## F52B11.2 – Probable phosphomannomutase in Caenorhabditis elegans

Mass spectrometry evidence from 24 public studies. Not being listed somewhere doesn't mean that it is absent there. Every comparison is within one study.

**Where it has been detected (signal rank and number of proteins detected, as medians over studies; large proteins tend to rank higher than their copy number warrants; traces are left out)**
• whole animal [#960 of 5000 (3 studies, 760 to 1200)]
• whole body [#1100 of 5100 (7 studies, 820 to 1500)]
• larva [#860 of 3300 (1 study)]
• young adult [#1100 of 5200 (2 studies, 920 to 1300)]
• dauer larva [#1100 of 3100 (1 study)]
• whole organism [#1300 of 4100 (6 studies, 1100 to 2900)]
• L4 larva [#1300 of 3800 (2 studies, 1100 to 1500)]
• gonad [#1200 of 2500 (1 study)]
• intestine [#1200 of 2100 (1 study)]

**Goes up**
• cisplatin (300 ug/ml, 6 h) vs untreated — 1-day-old adult Caenorhabditis elegans wild-type worms — 1.5-fold (n=4)

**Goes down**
• adult day 5 vs adult day 1 — single whole adult Caenorhabditis elegans worms — 1.8-fold (n=11)
• day 6 vs day 0, wild type — insoluble protein aggregates from Caenorhabditis elegans — 1.7-fold (n=3)
• day 5 vs day 1 of adulthood, wild type — whole adult C. elegans worms — 1.7-fold (n=4)
• day 15 vs day 1 of adulthood, wild type — whole adult C. elegans worms — 2-fold (n=4)
• adult day 12 vs adult day 2, both control RNAi — whole adult Caenorhabditis elegans worms fed E. coli HT115 — 2-fold (n=5)

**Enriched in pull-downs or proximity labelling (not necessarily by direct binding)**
• Hsp16.2 pull-down vs pre-immune serum control, at 37 °C — antiserum co-immunoprecipitations from lysate of mixed-stage Caenorhabditis elegans worms — 4.8-fold (n=3)